## E3 ubiquitin-protein ligase pellino homolog 2 (Peli2), Mus musculus

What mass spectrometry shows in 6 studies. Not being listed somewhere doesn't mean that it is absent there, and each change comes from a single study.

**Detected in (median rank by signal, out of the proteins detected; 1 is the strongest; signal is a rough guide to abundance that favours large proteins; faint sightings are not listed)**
* round spermatids  no. 3500 of 6100 (2 studies, 2200 to 4800)
* glomerulus  no. 4000 of 6300 (1 study)
* somites  no. 4500 of 7800 (1 study)
* posterior presomitic mesoderm  no. 4800 of 7800 (1 study)
* glomeruli  no. 6500 of 9700 (1 study)

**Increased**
* sorted male germ cells from mouse testis | round spermatids vs late diplotene spermatocytes | 2.7x (n=3)

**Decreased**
* sciatic nerve of C57BL/6J mice | 14-week-old vs 4-week-old females | quantified only in female 4 wk (n=3)